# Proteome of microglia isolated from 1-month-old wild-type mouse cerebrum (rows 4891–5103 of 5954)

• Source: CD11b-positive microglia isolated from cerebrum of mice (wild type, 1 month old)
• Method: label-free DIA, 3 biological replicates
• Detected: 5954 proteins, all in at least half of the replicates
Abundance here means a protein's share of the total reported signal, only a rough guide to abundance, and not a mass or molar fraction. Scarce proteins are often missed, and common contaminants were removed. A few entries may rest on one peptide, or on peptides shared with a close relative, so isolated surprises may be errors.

Ints1 (Integrator complex subunit 1): 6.8 ppm; Gxylt1 (Glucoside xylosyltransferase 1): 6.8 ppm; Tmem209 (Transmembrane protein 209): 6.8 ppm; Dnajb14 (DnaJ homolog subfamily B member 14): 6.8 ppm; Entpd5 (Ectonucleoside triphosphate diphosphohydrolase 5): 6.8 ppm; Prnp (Major prion protein): 6.8 ppm; Tdrkh (Tudor and KH domain-containing protein): 6.8 ppm; Minpp1 (Multiple inositol polyphosphate phosphatase 1): 6.8 ppm; Q9D2X8 (Uncharacterized protein C8orf76 homolog): 6.8 ppm, found in 2 of 3; Foxo3 (Forkhead box protein O3): 6.8 ppm; Ccdc88a (Girdin): 6.8 ppm; Gnl3 (Guanine nucleotide-binding protein-like 3): 6.8 ppm; Ing1 (Inhibitor of growth protein 1): 6.8 ppm; Srbd1 (S1 RNA-binding domain-containing protein 1): 6.7 ppm; Virma (Protein virilizer homolog): 6.7 ppm; Gba2 (Non-lysosomal glucosylceramidase): 6.7 ppm; Cdc40 (Pre-mRNA-processing factor 17): 6.7 ppm; Ripk3 (Receptor-interacting serine/threonine-protein kinase 3): 6.7 ppm; Cldnd1 (Claudin domain-containing protein 1): 6.7 ppm; Pkn2 (Serine/threonine-protein kinase N2): 6.7 ppm; Frmd4b (FERM domain-containing protein 4B): 6.7 ppm.
Ly6h (Lymphocyte antigen 6H): 6.7 ppm; Top3b (DNA topoisomerase 3-beta-1): 6.7 ppm; Slc6a6 (Sodium- and chloride-dependent taurine transporter): 6.7 ppm; Inpp5b (Type II inositol 1,4,5-trisphosphate 5-phosphatase): 6.7 ppm; Srpk2 (SRSF protein kinase 2): 6.7 ppm; Homer3 (Homer protein homolog 3): 6.7 ppm; Cd200 (OX-2 membrane glycoprotein): 6.7 ppm; Enpp4 (Bis(5'-adenosyl)-triphosphatase enpp4): 6.7 ppm; Ints2 (Integrator complex subunit 2): 6.7 ppm; Ascc3 (Activating signal cointegrator 1 complex subunit 3): 6.7 ppm; Irf2 (Interferon regulatory factor 2): 6.7 ppm; Bin3 (Bridging integrator 3): 6.7 ppm, found in 2 of 3; Card19 (Caspase recruitment domain-containing protein 19): 6.6 ppm; Scfd2 (Sec1 family domain-containing protein 2): 6.6 ppm; Them6 (Protein THEM6): 6.6 ppm; Nmnat1 (Nicotinamide/nicotinic acid mononucleotide adenylyltransferase 1): 6.6 ppm; Icmt (Protein-S-isoprenylcysteine O-methyltransferase): 6.6 ppm; Lsg1 (Large subunit GTPase 1 homolog): 6.6 ppm; Depdc5 (GATOR1 complex protein DEPDC5): 6.6 ppm; Elac2 (Zinc phosphodiesterase ELAC protein 2): 6.6 ppm; Hip1 (Huntingtin-interacting protein 1): 6.6 ppm.
Gne (Bifunctional UDP-N-acetylglucosamine 2-epimerase/N-acetylmannosamine kinase): 6.6 ppm; Smim8 (Small integral membrane protein 8): 6.6 ppm; Abl2 (Tyrosine-protein kinase ABL2): 6.6 ppm; Ccdc91 (Coiled-coil domain-containing protein 91): 6.6 ppm; Elp6 (Elongator complex protein 6): 6.6 ppm; Spire1 (Protein spire homolog 1): 6.6 ppm; Raf1 (RAF proto-oncogene serine/threonine-protein kinase): 6.5 ppm; Fbxw11 (F-box/WD repeat-containing protein 11): 6.5 ppm; Cox17 (Cytochrome c oxidase copper chaperone): 6.5 ppm; Coq3 (Ubiquinone biosynthesis O-methyltransferase, mitochondrial): 6.5 ppm; L2hgdh (L-2-hydroxyglutarate dehydrogenase, mitochondrial): 6.5 ppm; Hspb1 (Heat shock protein beta-1): 6.5 ppm; Cyp2d11 (Cytochrome P450 2D11): 6.5 ppm; Eif4e2 (Eukaryotic translation initiation factor 4E type 2): 6.5 ppm; Hkdc1 (Hexokinase HKDC1): 6.5 ppm; Atg2b (Autophagy-related protein 2 homolog B): 6.5 ppm; Cyb5r4 (Cytochrome b5 reductase 4): 6.5 ppm; Paxbp1 (PAX3- and PAX7-binding protein 1): 6.5 ppm; Mapda (N6-Methyl-AMP deaminase): 6.5 ppm; Sirt7 (NAD-dependent protein deacetylase sirtuin-7): 6.5 ppm; Kank3 (KN motif and ankyrin repeat domain-containing protein 3): 6.5 ppm.
Csnk1g3 (Casein kinase I isoform gamma-3): 6.5 ppm; Rprd2 (Regulation of nuclear pre-mRNA domain-containing protein 2): 6.5 ppm; Ppm1l (Protein phosphatase 1L): 6.5 ppm; Tmem97 (Sigma intracellular receptor 2): 6.5 ppm; Ngef (Ephexin-1): 6.4 ppm; Dnajc9 (DnaJ homolog subfamily C member 9): 6.4 ppm; Cog8 (Conserved oligomeric Golgi complex subunit 8): 6.4 ppm; Ttc33 (Tetratricopeptide repeat protein 33): 6.4 ppm; Actr3b (Actin-related protein 3B): 6.4 ppm; Rgl3 (Ral guanine nucleotide dissociation stimulator-like 3): 6.4 ppm; Camlg (Guided entry of tail-anchored proteins factor CAMLG): 6.4 ppm; Tfcp2 (Alpha-globin transcription factor CP2): 6.4 ppm; Dhx58 (ATP-dependent RNA helicase DHX58): 6.4 ppm; Ninj1 (Ninjurin-1): 6.4 ppm; Cyba (Cytochrome b-245 light chain): 6.4 ppm; Cadm3 (Cell adhesion molecule 3): 6.4 ppm; Psme3ip1 (PSME3-interacting protein): 6.4 ppm; Mrps18a (Large ribosomal subunit protein mL66): 6.4 ppm; Wdr45 (WD repeat domain phosphoinositide-interacting protein 4): 6.4 ppm; Ttc5 (Tetratricopeptide repeat protein 5): 6.4 ppm; Tmem35a (Novel acetylcholine receptor chaperone): 6.3 ppm.
Nudt19 (Acyl-coenzyme A diphosphatase NUDT19): 6.3 ppm; Kif5c (Kinesin heavy chain isoform 5C): 6.3 ppm; Plp2 (Proteolipid protein 2): 6.3 ppm; Cnnm3 (Metal transporter CNNM3): 6.3 ppm; Dnajb12 (DnaJ homolog subfamily B member 12): 6.3 ppm; Trir (Telomerase RNA component interacting RNase): 6.3 ppm; Pir (Pirin): 6.3 ppm; Gnaz (Guanine nucleotide-binding protein G(z) subunit alpha): 6.3 ppm; Dlg4 (Disks large homolog 4): 6.3 ppm; Kctd10 (BTB/POZ domain-containing adapter for CUL3-mediated RhoA degradation protein 3): 6.3 ppm; Pofut2 (GDP-fucose protein O-fucosyltransferase 2): 6.3 ppm; Pold2 (DNA polymerase delta subunit 2): 6.3 ppm; Enpp2 (Autotaxin): 6.3 ppm; Tmem38b (Trimeric intracellular cation channel type B): 6.3 ppm; Pnpla2 (Patatin-like phospholipase domain-containing protein 2): 6.2 ppm; Surf2 (Surfeit locus protein 2): 6.2 ppm; Med22 (Mediator of RNA polymerase II transcription subunit 22): 6.2 ppm; Slc16a3 (Monocarboxylate transporter 4): 6.2 ppm; Spock3 (Testican-3): 6.2 ppm; Nlrp3 (NACHT, LRR and PYD domains-containing protein 3): 6.2 ppm; Cdk19 (Cyclin-dependent kinase 19): 6.2 ppm.
Mvd (Diphosphomevalonate decarboxylase): 6.2 ppm; Amacr (Alpha-methylacyl-CoA racemase): 6.2 ppm; Snx15 (Sorting nexin-15): 6.2 ppm; Wdr12 (Ribosome biogenesis protein WDR12): 6.2 ppm; Tex10 (Testis-expressed protein 10): 6.2 ppm; Fndc3b (Fibronectin type III domain-containing protein 3B): 6.2 ppm; Bysl (Bystin): 6.1 ppm; Pam16 (Mitochondrial import inner membrane translocase subunit TIM16): 6.1 ppm; Rnf220 (E3 ubiquitin-protein ligase Rnf220): 6.1 ppm; Slc41a3 (Solute carrier family 41 member 3): 6.1 ppm; Ap4b1 (AP-4 complex subunit beta-1): 6.1 ppm; Tlr4 (Toll-like receptor 4): 6.1 ppm; Slc25a46 (Mitochondrial outer membrane protein SLC25A46): 6.1 ppm; Smagp (Small cell adhesion glycoprotein): 6.1 ppm; Slc6a17 (Sodium-dependent neutral amino acid transporter SLC6A17): 6.1 ppm; Dffb (DNA fragmentation factor subunit beta): 6.1 ppm; Cadm1 (Cell adhesion molecule 1): 6.1 ppm; Arhgef18 (Rho guanine nucleotide exchange factor 18): 6.1 ppm; Rrm1 (Ribonucleoside-diphosphate reductase large subunit): 6.1 ppm; Fam20b (Glycosaminoglycan xylosylkinase): 6.1 ppm; Hps5 (BLOC-2 complex member HPS5): 6.1 ppm.
Syngap1 (Ras/Rap GTPase-activating protein SynGAP): 6.1 ppm; Map2k5 (Dual specificity mitogen-activated protein kinase kinase 5): 6.1 ppm; Gdap1l1 (Ganglioside-induced differentiation-associated protein 1-like 1): 6.1 ppm; Calcrl (Calcitonin gene-related peptide type 1 receptor): 6.1 ppm; Tmub2 (Transmembrane and ubiquitin-like domain-containing protein 2): 6.1 ppm; Sppl2a (Signal peptide peptidase-like 2A): 6.1 ppm; Mblac1 (Metallo-beta-lactamase domain-containing protein 1): 6.1 ppm; Patl1 (Protein PAT1 homolog 1): 6.1 ppm; Gosr1 (Golgi SNAP receptor complex member 1): 6.1 ppm; Mrps18b (Small ribosomal subunit protein mS40): 6.1 ppm; Mrps2 (Small ribosomal subunit protein uS2m): 6.1 ppm; Rfc4 (Replication factor C subunit 4): 6.1 ppm; Ppp1r14a (Protein phosphatase 1 regulatory subunit 14A): 6.1 ppm; Coq5 (2-methoxy-6-polyprenyl-1,4-benzoquinol methylase, mitochondrial): 6.1 ppm; Fah (Fumarylacetoacetase): 6 ppm; Mrpl23 (Large ribosomal subunit protein uL23m): 6 ppm; Antkmt (Adenine nucleotide translocase lysine N-methyltransferase): 6 ppm; Dennd1b (DENN domain-containing protein 1B): 6 ppm; Zfyve1 (Zinc finger FYVE domain-containing protein 1): 6 ppm; Gabrb1/Gabrb3/Gabrb2 (Gamma-aminobutyric acid receptor subunit beta-1): 6 ppm; Aplp1 (Amyloid beta precursor like protein 1): 6 ppm.
Phaf1 (Phagosome assembly factor 1): 6 ppm; Rab34 (Ras-related protein Rab-34): 6 ppm; Ptp4a3 (Protein tyrosine phosphatase type IVA 3): 6 ppm; Dmxl2 (DmX-like protein 2): 6 ppm; Scn2b (Sodium channel regulatory subunit beta-2): 6 ppm; Tor4a (Torsin-4A): 6 ppm; Mtfp1 (Mitochondrial fission process protein 1): 6 ppm; Hps3 (BLOC-2 complex member HPS3): 6 ppm; Gtf2e1 (General transcription factor IIE subunit 1): 6 ppm; Phf24 (PHD finger protein 24): 5.9 ppm; Aqp4 (Aquaporin-4): 5.9 ppm; Rpap1 (RNA polymerase II-associated protein 1): 5.9 ppm; Fdx2 (Ferredoxin-2, mitochondrial): 5.9 ppm; Trit1 (tRNA dimethylallyltransferase): 5.9 ppm; Rph3a (Rabphilin-3A): 5.9 ppm; Ptafr (Platelet-activating factor receptor): 5.9 ppm; Gatc (Glutamyl-tRNA(Gln) amidotransferase subunit C, mitochondrial): 5.9 ppm; Abcb4 (Phosphatidylcholine translocator ABCB4): 5.9 ppm; Stk11ip (Serine/threonine-protein kinase 11-interacting protein): 5.9 ppm; Kti12 (Protein KTI12 homolog): 5.9 ppm; Ubl7 (Ubiquitin-like protein 7): 5.9 ppm.
Pigo (GPI ethanolamine phosphate transferase 3, catalytic subunit): 5.9 ppm; Slc25a15 (Mitochondrial ornithine transporter 1): 5.9 ppm; C1qtnf5 (Complement C1q tumor necrosis factor-related protein 5): 5.9 ppm; Mrpl24 (Large ribosomal subunit protein uL24m): 5.9 ppm; Rnf5 (E3 ubiquitin-protein ligase RNF5): 5.9 ppm; Sap130 (Histone deacetylase complex subunit SAP130): 5.9 ppm; Smyd3 (Histone-lysine N-methyltransferase SMYD3): 5.9 ppm; Stat5a (Signal transducer and activator of transcription 5A): 5.9 ppm; Reep2 (Receptor expression-enhancing protein 2): 5.9 ppm; Luzp1 (Leucine zipper protein 1): 5.9 ppm; Timm10b (Mitochondrial import inner membrane translocase subunit Tim10 B): 5.8 ppm; Stk25 (Serine/threonine-protein kinase 25): 5.8 ppm; Cds1 (Phosphatidate cytidylyltransferase 1): 5.8 ppm; Dhx36 (ATP-dependent DNA/RNA helicase DHX36): 5.8 ppm; Prkcg (Protein kinase C gamma type): 5.8 ppm; Lmbrd1 (Lysosomal cobalamin transport escort protein LMBD1): 5.8 ppm; Cap2 (Adenylyl cyclase-associated protein 2): 5.8 ppm; Gad2 (Glutamate decarboxylase 2): 5.8 ppm; Ccnd1 (G1/S-specific cyclin-D1): 5.8 ppm; Anapc7 (Anaphase-promoting complex subunit 7): 5.8 ppm; Kcnj10 (ATP-sensitive inward rectifier potassium channel 10): 5.8 ppm.
Taf6 (Transcription initiation factor TFIID subunit 6): 5.8 ppm; Q5EBG8 (Uncharacterized protein C1orf50 homolog): 5.8 ppm; Ints9 (Integrator complex subunit 9): 5.8 ppm; Xpr1 (Solute carrier family 53 member 1): 5.8 ppm; Mrpl15 (Large ribosomal subunit protein uL15m): 5.8 ppm; Snap47 (Synaptosomal-associated protein 47): 5.8 ppm; Mcmbp (Mini-chromosome maintenance complex-binding protein): 5.8 ppm; Fhip2a (FHF complex subunit HOOK interacting protein 2A): 5.8 ppm; Cd302 (CD302 antigen): 5.8 ppm; Tmem120a (Transmembrane protein 120A): 5.8 ppm; Hycc2 (Hyccin 2): 5.7 ppm; Lrrc58 (Leucine-rich repeat-containing protein 58): 5.7 ppm; Cdan1 (Codanin-1): 5.7 ppm; Gpat4 (Glycerol-3-phosphate acyltransferase 4): 5.7 ppm; Hsd11b1 (11-beta-hydroxysteroid dehydrogenase 1): 5.7 ppm; Uqcc4 (Ubiquinol-cytochrome c reductase complex assembly factor 4): 5.7 ppm; Mib1 (E3 ubiquitin-protein ligase MIB1): 5.7 ppm; Arl2bp (ADP-ribosylation factor-like protein 2-binding protein): 5.7 ppm; Sgf29 (SAGA-associated factor 29): 5.7 ppm; Ing3 (Inhibitor of growth protein 3): 5.7 ppm; Glb1l (Beta-galactosidase-1-like protein): 5.7 ppm.
Slc25a23 (Mitochondrial adenyl nucleotide antiporter SLC25A23): 5.7 ppm; Trmt1l (tRNA (guanine(27)-N(2))-dimethyltransferase): 5.7 ppm; Ankmy2 (Ankyrin repeat and MYND domain-containing protein 2): 5.7 ppm.